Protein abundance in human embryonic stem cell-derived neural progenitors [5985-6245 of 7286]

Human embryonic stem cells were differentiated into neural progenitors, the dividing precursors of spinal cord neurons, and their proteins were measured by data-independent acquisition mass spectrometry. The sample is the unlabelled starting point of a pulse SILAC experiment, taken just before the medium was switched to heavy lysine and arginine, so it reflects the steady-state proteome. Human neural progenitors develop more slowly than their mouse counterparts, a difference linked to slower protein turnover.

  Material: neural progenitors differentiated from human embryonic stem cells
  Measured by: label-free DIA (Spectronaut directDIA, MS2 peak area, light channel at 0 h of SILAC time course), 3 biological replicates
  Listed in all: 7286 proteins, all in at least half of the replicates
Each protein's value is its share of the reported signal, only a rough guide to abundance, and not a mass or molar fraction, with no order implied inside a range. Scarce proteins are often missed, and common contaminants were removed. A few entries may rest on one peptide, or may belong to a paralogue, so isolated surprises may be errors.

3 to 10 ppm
Mitochondrial potassium channel ATP-binding subunit (ABCB8) [Q9NUT2]; Tyrosine-protein kinase ABL2 (ABL2) [P42684]; Acyl-CoA dehydrogenase family member 11 (ACAD11) [Q709F0]; Disintegrin and metalloproteinase domain-containing protein 17 (ADAM17) [P78536]; A disintegrin and metalloproteinase with thrombospondin motifs 7 (ADAMTS7) [Q9UKP4]; Adhesion G protein-coupled receptor L3 (ADGRL3) [Q9HAR2]; Angiogenic factor with G patch and FHA domains 1 (AGGF1) [Q8N302]; A-kinase anchor protein 11 (AKAP11) [Q9UKA4]; 5-aminolevulinate synthase, non-specific, mitochondrial (ALAS1) [P13196]; DNA oxidative demethylase ALKBH2 (ALKBH2) [Q6NS38]; Anaphase-promoting complex subunit 15 (ANAPC15) [P60006]; Apoptotic protease-activating factor 1 (APAF1) [O14727]; Rho GTPase-activating protein 11A (ARHGAP11A) [Q6P4F7]; Rho guanine nucleotide exchange factor 9 (ARHGEF9/SPATA13/ARHGEF4) [O43307]; Arylsulfatase K (ARSK) [Q6UWY0]; ATP synthase mitochondrial F1 complex assembly factor 2 (ATPAF2) [Q8N5M1]; Tyrosine-protein kinase receptor UFO (AXL) [P30530]; Beta-1,4-galactosyltransferase 5 (B4GALT5) [O43286]; Bromodomain adjacent to zinc finger domain protein 2B (BAZ2B) [Q9UIF8].
Biogenesis of lysosome-related organelles complex 1 subunit 3 (BLOC1S3) [Q6QNY0]; Biogenesis of lysosome-related organelles complex 1 subunit 6 (BLOC1S6) [Q9UL45]; BLOC-1-related complex subunit 6 (BORCS6) [Q96GS4]; Transcription factor IIIB 90 kDa subunit (BRF1) [Q92994]; Breast cancer metastasis-suppressor 1 (BRMS1) [Q9HCU9]; Uncharacterized protein C19orf47 (C19orf47) [Q8N9M1]; Uncharacterized protein C1orf50 (C1orf50) [Q9BV19]; C2 calcium-dependent domain-containing protein 4C (C2CD4C) [Q8TF44]; Mitochondrial protein C2orf69 (C2orf69) [Q8N8R5]; Voltage-dependent calcium channel subunit alpha-2/delta-2 (CACNA2D2) [Q9NY47]; Cell adhesion molecule 3 (CADM3) [Q8N126]; Carnosine N-methyltransferase (CARNMT1) [Q8N4J0]; Caspase-7 (CASP7) [P55210]; Coiled-coil and C2 domain-containing protein 1B (CC2D1B) [Q5T0F9]; Lymphocyte function-associated antigen 3 (CD58) [P19256]; Cell division cycle-associated protein 7 (CDCA7) [Q9BWT1]; Cyclin-dependent kinase 17 (CDK17) [Q00537]; Centromere protein I (CENPI) [Q92674]; Centrosomal protein of 120 kDa (CEP120) [Q8N960].
Centrosome-associated protein CEP250 (CEP250) [Q9BV73]; Centrosomal protein of 44 kDa (CEP44) [Q9C0F1]; Centrosomal protein of 55 kDa (CEP55) [Q53EZ4]; Chondroitin sulfate glucuronyltransferase (CHPF2) [Q9P2E5]; Collagen alpha-1(XII) chain (COL12A1) [Q99715]; Collagen alpha-1(XXVI) chain (COL26A1) [Q96A83]; CBP80/20-dependent translation initiation factor (CTIF) [O43310]; Cytochrome P450 2U1 (CYP2U1) [Q7Z449]; CYFIP-related Rac1 interactor A (CYRIA) [Q9H0Q0]; m7GpppN-mRNA hydrolase (DCP2) [Q8IU60]; DCN1-like protein 3 (DCUN1D3) [Q8IWE4]; Probable ATP-dependent RNA helicase DDX59 (DDX59) [Q5T1V6]; Diacylglycerol kinase zeta (DGKZ) [Q13574]; Dixin (DIXDC1) [Q155Q3]; 2-(3-amino-3-carboxypropyl)histidine synthase subunit 1 (DPH1) [Q9BZG8]; Ribonuclease 3 (DROSHA) [Q9NRR4]; Dystrobrevin beta (DTNB) [O60941]; Dysbindin (DTNBP1) [Q96EV8]; tRNA-dihydrouridine(16/17) synthase [NAD(P)(+)]-like (DUS1L) [Q6P1R4].
EH domain-binding protein 1 (EHBP1) [Q8NDI1]; Elongator complex protein 6 (ELP6) [Q0PNE2]; Endonuclease domain-containing 1 protein (ENDOD1) [O94919]; Mitochondrial enolase superfamily member 1 (ENOSF1) [Q7L5Y1]; Enhancer of polycomb homolog 1 (EPC1) [Q9H2F5]; N-acetyltransferase ESCO2 (ESCO2) [Q56NI9]; Electron transfer flavoprotein-ubiquinone oxidoreductase, mitochondrial (ETFDH) [Q16134]; Protein FAM110B (FAM110B) [Q8TC76]; Serine protease FAM111B (FAM111B) [Q6SJ93]; Constitutive coactivator of PPAR-gamma-like protein 2 (FAM120C) [Q9NX05]; Protein FAM200C (FAM200C) [Q8IZ13]; Leucine repeat adapter protein 25 (FAM89B) [Q8N5H3]; Protein FAM8A1 (FAM8A1) [Q9UBU6]; Protein FAM91A1 (FAM91A1) [Q658Y4]; E3 ubiquitin-protein ligase FANCL (FANCL) [Q9NW38]; Phenylalanine--tRNA ligase, mitochondrial (FARS2) [O95363]; Protocadherin Fat 1 (FAT1) [Q14517]; Fibrillin-3 (FBN3) [Q75N90]; Acyl-coenzyme A diphosphatase FITM2 (FITM2) [Q8N6M3].
Glucose-6-phosphatase 3 (G6PC3) [Q9BUM1]; Glucose-fructose oxidoreductase domain-containing protein 2 (GFOD2) [Q3B7J2]; Glutathione hydrolase 7 (GGT7) [Q9UJ14]; GH3 domain-containing protein (GHDC) [Q8N2G8]; ARF GTPase-activating protein GIT2 (GIT2) [Q14161]; Golgi reassembly-stacking protein 1 (GORASP1) [Q9BQQ3]; Glutamate receptor-interacting protein 1 (GRIP1) [Q9Y3R0]; G protein-coupled receptor kinase 5 (GRK5) [P34947]; 5-taurinomethyluridine-[tRNA] synthase subunit GTPB3, mitochondrial (GTPBP3) [Q969Y2]; Holliday junction recognition protein (HJURP) [Q8NCD3]; Helicase-like transcription factor (HLTF) [Q14527]; Homeobox protein Hox-C4 (HOXC4) [P09017]; Interferon-induced transmembrane protein 1 (IFITM1/IFITM3/IFITM2) [P13164]; Intraflagellar transport protein 57 homolog (IFT57) [Q9NWB7]; Intraflagellar transport protein 88 homolog (IFT88) [Q13099]; Inositol polyphosphate 1-phosphatase (INPP1) [P49441]; Inositol polyphosphate 5-phosphatase K (INPP5K) [Q9BT40]; Protein Jade-3 (JADE3) [Q92613]; Probable JmjC domain-containing histone demethylation protein 2C (JMJD1C) [Q15652].
Katanin p60 ATPase-containing subunit A-like 1 (KATNAL1) [Q9BW62]; Kazrin (KAZN) [Q674X7]; Keratinocyte-associated transmembrane protein 2 (KCT2) [Q8NC54]; BTB/POZ domain-containing protein KCTD17 (KCTD17) [Q8N5Z5]; Lysine-specific demethylase 3A (KDM3A) [Q9Y4C1]; Uncharacterized protein KIAA1958 (KIAA1958) [Q8N8K9]; Kinesin-like protein KIF3B (KIF3B) [O15066]; Kinesin-associated protein 3 (KIFAP3) [Q92845]; Trans-3-hydroxy-L-proline dehydratase (L3HYPDH) [Q96EM0]; La-related protein 1B (LARP1B) [Q659C4]; LETM1 domain-containing protein 1 (LETMD1) [Q6P1Q0]; LIM domain kinase 1 (LIMK1) [P53667]; LIX1-like protein (LIX1L) [Q8IVB5]; Lon protease homolog 2, peroxisomal (LONP2) [Q86WA8]; Phosphatidate phosphatase LPIN1 (LPIN1) [Q14693]; Leucine-rich repeat-containing protein 7 (LRRC7) [Q96NW7]; MAP kinase-activating death domain protein (MADD) [Q8WXG6]; Alpha-mannosidase 2x (MAN2A2) [P49641]; Nucleotidyltransferase MB21D2 (MB21D2) [Q8IYB1].
Methyl-CpG-binding domain protein 4 (MBD4) [O95243]; Protein MCM10 homolog (MCM10) [Q7L590]; Mediator of RNA polymerase II transcription subunit 10 (MED10) [Q9BTT4]; 12S rRNA N(4)-cytidine methyltransferase METTL15 (METTL15) [A6NJ78]; RNA-binding E3 ubiquitin-protein ligase MEX3C (MEX3C) [Q5U5Q3]; MICAL-like protein 1 (MICALL1) [Q8N3F8]; MICOS complex subunit MIC10 (MICOS10) [Q5TGZ0]; MICOS complex subunit MIC13 (MICOS13) [Q5XKP0]; Mid1-interacting protein 1 (MID1IP1) [Q9NPA3]; Ubiquitin carboxyl-terminal hydrolase MINDY-3 (MINDY3) [Q9H8M7]; Protein AF-10 (MLLT10) [P55197]; NADH-ubiquinone oxidoreductase chain 5 (MT-ND5) [P03915]; Methylenetetrahydrofolate reductase (NADPH) (MTHFR) [P42898]; NEDD4-binding protein 2 (N4BP2) [Q86UW6]; NAD kinase (NADK) [O95544]; Glutamine-dependent NAD(+) synthetase (NADSYN1) [Q6IA69]; Merlin (NF2) [P35240]; NLR family member X1 (NLRX1) [Q86UT6]; Endonuclease III-like protein 1 (NTHL1) [P78549].
Netrin-1 (NTN1) [O95631]; BDNF/NT-3 growth factors receptor (NTRK2) [Q16620]; Ornithine decarboxylase (ODC1) [P11926]; Outer dense fiber protein 2 (ODF2) [Q5BJF6]; Oxysterol-binding protein-related protein 6 (OSBPL6) [Q9BZF3]; Oxidation resistance protein 1 (OXR1) [Q8N573]; Protein kinase C and casein kinase substrate in neurons protein 3 (PACSIN3) [Q9UKS6]; Pannexin-1 (PANX1) [Q96RD7]; Polycomb group RING finger protein 1 (PCGF1) [Q9BSM1]; Polycomb group RING finger protein 6 (PCGF6) [Q9BYE7]; Pleckstrin homology-like domain family A member 3 (PHLDA3) [Q9Y5J5]; GPI ethanolamine phosphate transferase 2, catalytic subunit (PIGG) [Q5H8A4]; GPI ethanolamine phosphate transferase 3, catalytic subunit (PIGO) [Q8TEQ8]; Phosphatidylserine decarboxylase proenzyme, mitochondrial (PISD) [Q9UG56]; Cytoplasmic phosphatidylinositol transfer protein 1 (PITPNC1) [Q9UKF7]; Polycystin-2 (PKD2) [Q13563]; Inactive phospholipase C-like protein 2 (PLCL2) [Q9UPR0]; Pleckstrin homology domain-containing family A member 8 (PLEKHA8) [Q96JA3]; Pleckstrin homology domain-containing family O member 2 (PLEKHO2) [Q8TD55].
Paraneoplastic antigen Ma2 (PNMA2) [Q9UL42]; Paraneoplastic antigen-like protein 8C (PNMA8C) [A0A1B0GUJ8]; Phosphopantothenoylcysteine decarboxylase (PPCDC) [Q96CD2]; Pancreatic progenitor cell differentiation and proliferation factor (PPDPF) [Q9H3Y8]; Serine/threonine-protein phosphatase 6 regulatory subunit 2 (PPP6R2) [O75170]; Inactive tyrosine-protein kinase PRAG1 (PRAG1) [Q86YV5]; Serine/threonine-protein kinase D1 (PRKD1) [Q15139]; Protein arginine N-methyltransferase 2 (PRMT2) [P55345]; Prospero homeobox protein 1 (PROX1) [Q92786]; Proline-rich protein 12 (PRR12) [Q9ULL5]; Protein PRR14L (PRR14L) [Q5THK1]; Phosphatidylserine synthase 1 (PTDSS1) [P48651]; Tyrosine-protein phosphatase non-receptor type 9 (PTPN9) [P43378]; PWWP domain-containing DNA repair factor 3A (PWWP3A) [Q2TAK8]; DNA repair protein RAD51 homolog 3 (RAD51C) [O43502]; RPA-related protein RADX (RADX) [Q6NSI4]; Rap guanine nucleotide exchange factor 2 (RAPGEF2) [Q9Y4G8]; RNA-binding protein 41 (RBM41) [Q96IZ5]; RNA-binding protein 4B (RBM4B) [Q9BQ04].
RING finger and CHY zinc finger domain-containing protein 1 (RCHY1) [Q96PM5]; Receptor expression-enhancing protein 1 (REEP1) [Q9H902]; Regulator of G-protein signaling 10 (RGS10) [O43665]; RING finger protein 11 (RNF11) [Q9Y3C5]; E3 ubiquitin-protein ligase RNF213 (RNF213) [Q63HN8]; Ribosomal protein S6 kinase alpha-2 (RPS6KA2) [Q15349]; SAC3 domain-containing protein 1 (SAC3D1) [A6NKF1]; Sec1 family domain-containing protein 2 (SCFD2) [Q8WU76]; Protein SCO2 homolog, mitochondrial (SCO2) [O43819]; Secernin-3 (SCRN3) [Q0VDG4]; Syndecan-1 (SDC1) [P18827]; Succinate dehydrogenase assembly factor 4, mitochondrial (SDHAF4) [Q5VUM1]; Sentrin-specific protease 6 (SENP6) [Q9GZR1]; Sentrin-specific protease 8 (SENP8) [Q96LD8]; Glia-derived nexin (SERPINE2) [P07093]; Histone-lysine N-methyltransferase SETD7 (SETD7) [Q8WTS6]; Secreted frizzled-related protein 1 (SFRP1) [Q8N474]; SH3KBP1-binding protein 1 (SHKBP1) [Q8TBC3]; Solute carrier family 12 member 9 (SLC12A9) [Q9BXP2].
Solute carrier family 23 member 2 (SLC23A2) [Q9UGH3]; Mitochondrial carnitine/acylcarnitine carrier protein (SLC25A20) [O43772]; Mitochondrial glutathione transporter SLC25A40 (SLC25A40) [Q8TBP6]; Long-chain fatty acid transport protein 3 (SLC27A3) [Q5K4L6]; Sarcolemmal membrane-associated protein (SLMAP) [Q14BN4]; Nonsense-mediated mRNA decay factor SMG7 (SMG7) [Q92540]; Single-strand selective monofunctional uracil DNA glycosylase (SMUG1) [Q53HV7]; Sorting nexin-24 (SNX24) [Q9Y343]; Sorting nexin-29 (SNX29) [Q8TEQ0]; Transcription factor Sp2 (SP2) [Q02086]; Spatacsin (SPG11) [Q96JI7]; Sterol regulatory element-binding protein 2 (SREBF2) [Q12772]; Single-stranded DNA-binding protein 2 (SSBP2) [P81877]; Syntaxin-6 (STX6) [O43752]; STAGA complex 65 subunit gamma (SUPT7L) [O94864]; Histone-lysine N-methyltransferase SUV39H2 (SUV39H2) [Q9H5I1]; TGF-beta-activated kinase 1 and MAP3K7-binding protein 2 (TAB2) [Q9NYJ8]; Transcriptional adapter 3 (TADA3) [O75528]; Transcription initiation factor TFIID subunit 1 (TAF1) [P21675].
TATA box-binding protein-associated factor RNA polymerase I subunit B (TAF1B) [Q53T94]; Transcription initiation factor TFIID subunit 2 (TAF2) [Q6P1X5]; TAF5-like RNA polymerase II p300/CBP-associated factor-associated factor 65 kDa subunit 5L (TAF5L) [O75529]; Serine/threonine-protein kinase TAO2 (TAOK2) [Q9UL54]; Transcription factor 4 (TCF4) [P15884]; G/T mismatch-specific thymine DNA glycosylase (TDG) [Q13569]; Telomeric repeat-binding factor 1 (TERF1) [P54274]; Methylcytosine dioxygenase TET1 (TET1) [Q8NFU7]; TCF3 fusion partner (TFPT) [P0C1Z6]; Mitochondrial import inner membrane translocase subunit Tim23 (TIMM23) [O14925]; Complex I assembly factor TIMMDC1, mitochondrial (TIMMDC1) [Q9NPL8]; Metalloproteinase inhibitor 3 (TIMP3) [P35625]; TLE family member 5 (TLE5) [Q08117]; TM2 domain-containing protein 3 (TM2D3) [Q9BRN9]; Transmembrane protein 184C (TMEM184C) [Q9NVA4]; TATA element modulatory factor (TMF1) [P82094]; Torsin-1B (TOR1B) [O14657]; E3 ubiquitin-protein ligase TRIM36 (TRIM36) [Q9NQ86]; E3 ubiquitin-protein ligase TRIM65 (TRIM65) [Q6PJ69].
Thyroid receptor-interacting protein 11 (TRIP11) [Q15643]; Pseudouridylate synthase TRUB2, mitochondrial (TRUB2) [O95900]; Transcription termination factor 1 (TTF1) [Q15361]; tRNA wybutosine-synthesizing protein 3 homolog (TYW3) [Q6IPR3]; Ubiquitin-conjugating enzyme E2 J1 (UBE2J1) [Q9Y385]; UBX domain-containing protein 2B (UBXN2B) [Q14CS0]; BRCA1-A complex subunit RAP80 (UIMC1) [Q96RL1]; Ubiquinol-cytochrome c reductase complex assembly factor 5 (UQCC5) [Q8WVI0]; Vesicle transport protein USE1 (USE1) [Q9NZ43]; Ubiquitin carboxyl-terminal hydrolase 1 (USP1) [O94782]; USP6 N-terminal-like protein (USP6NL) [Q92738]; Valine--tRNA ligase, mitochondrial (VARS2) [Q5ST30]; von Willebrand factor A domain-containing protein 5A (VWA5A) [O00534]; WD repeat-containing protein 35 (WDR35) [Q9P2L0]; WD repeat domain phosphoinositide-interacting protein 4 (WDR45) [Q9Y484]; WD repeat-containing protein 81 (WDR81) [Q562E7]; WD repeat-containing protein WRAP73 (WRAP73) [Q9P2S5]; WW domain-containing oxidoreductase (WWOX) [Q9NZC7]; E3 ubiquitin-protein ligase XIAP (XIAP) [P98170].
Zinc finger and BTB domain-containing protein 9 (ZBTB9) [Q96C00]; Palmitoyltransferase ZDHHC18 (ZDHHC18) [Q9NUE0]; AN1-type zinc finger protein 3 (ZFAND3) [Q9H8U3]; Zinc fingers and homeoboxes protein 2 (ZHX2) [Q9Y6X8]; Zinc finger MYND domain-containing protein 11 (ZMYND11) [Q15326]; Zinc finger protein 286A (ZNF286A) [Q9HBT8]; Zinc finger protein 3 (ZNF3) [P17036]; Zinc finger protein 320 (ZNF320) [A2RRD8]; Zinc finger protein 574 (ZNF574) [Q6ZN55]; Zinc finger protein 627 (ZNF627) [Q7L945]; Zinc finger protein 732 (ZNF732/ZNF141) [B4DXR9]; Zinc finger protein 771 (ZNF771) [Q7L3S4]; Box C/D snoRNA protein 1 (ZNHIT6) [Q9NWK9]; DNA annealing helicase and endonuclease ZRANB3 (ZRANB3) [Q5FWF4].